## Sus scrofa MMAA methylmalonic aciduria (cobalamin deficiency) cblA type [F1RS52]

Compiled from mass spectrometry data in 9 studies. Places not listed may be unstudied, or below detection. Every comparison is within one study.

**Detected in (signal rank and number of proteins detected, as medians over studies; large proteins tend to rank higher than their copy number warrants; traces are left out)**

left ventricle; rank 920 of 5000 (1 study)
anterior pituitary cells; rank 1200 of 6400 (1 study)
right atrium; rank 1100 of 5200 (1 study)
left atrium; rank 1100 of 5200 (1 study)
right ventricle; rank 1100 of 5000 (1 study)
heart left ventricle; rank 1600 of 3500 (1 study)
liver; rank 2100 of 5600 (1 study)
pancreas; rank 2500 of 6900 (1 study)
kidney; rank 1800 of 3300 (1 study)
pancreatic ductal organoids; rank 3000 of 8300 (1 study)
granulosa cells; rank 2600 of 4300 (1 study)
lung; rank 3100 of 4600 (1 study)